Title: Library-matched small molecules in bioactivity-guided fractions of a Pseudomonas sp. culture extract

A crude extract from a Pseudomonas culture was split into chromatographic and solid-phase extraction fractions so that antimicrobial or other bioactivity could be traced to individual compounds. Each fraction was analysed by LC-MS/MS, and compounds were named by matching their fragment spectra to reference libraries. Such matching names only a small share of the molecules present.

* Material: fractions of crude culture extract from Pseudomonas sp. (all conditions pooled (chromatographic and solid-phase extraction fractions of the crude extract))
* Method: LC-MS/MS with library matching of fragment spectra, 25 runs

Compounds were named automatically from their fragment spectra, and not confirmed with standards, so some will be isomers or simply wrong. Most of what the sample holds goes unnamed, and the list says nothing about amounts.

compound,runs_seen_in
2-n-Hexyl-5-n-propylresorcinol,10/25
Dihydroaeruginoic acid,8/25
Cyclo(Trp-Pro),2/25

2-n-Hexyl-5-n-propylresorcinol is an antimicrobial alkylresorcinol known from Pseudomonas chlororaphis, and dihydroaeruginoic acid is an intermediate on the pathway to the siderophore pyochelin. Both fit a Pseudomonas origin. Cyclo(Trp-Pro) is a diketopiperazine; bacteria make such compounds, but they can also form from peptides in complex growth media.